**Sus scrofa CHAD (Chondroadherin) [A0A287A461]**

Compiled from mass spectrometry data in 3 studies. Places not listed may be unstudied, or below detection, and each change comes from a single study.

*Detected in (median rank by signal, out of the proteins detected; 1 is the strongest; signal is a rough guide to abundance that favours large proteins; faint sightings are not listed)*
articular cartilage; no. 20 of 520 (1 study)
stomach fundus; no. 390 of 2400 (1 study)
granulosa cells; no. 1100 of 3100 (1 study)